# Drosophila melanogaster Succinate--CoA ligase (ScsbetaG) [Q9V470]

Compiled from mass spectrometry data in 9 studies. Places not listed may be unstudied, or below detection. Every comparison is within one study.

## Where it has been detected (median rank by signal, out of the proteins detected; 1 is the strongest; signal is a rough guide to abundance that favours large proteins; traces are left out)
- flight muscle | #290 of 2200 (1 study)
- prepupa | #750 of 6900 (1 study)
- embryo | #480 of 1600 (1 study)
- head | #990 of 5100 (2 studies, 940 to 1000)
- larva | #1100 of 5100 (2 studies, 810 to 1400)

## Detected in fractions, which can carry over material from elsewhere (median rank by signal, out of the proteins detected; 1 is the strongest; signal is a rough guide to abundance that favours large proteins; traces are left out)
- brain, mitochondria | #450 of 2000 (1 study)
- S2 cells, lipid droplets | #710 of 4100 (1 study)

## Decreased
- indirect flight muscles of adult Drosophila melanogaster | salm knockdown vs wild type | 2.2-fold (n=2)

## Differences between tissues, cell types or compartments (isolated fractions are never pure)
- Drosophila melanogaster | jump muscle vs flight muscle | 4.1-fold lower (n=2)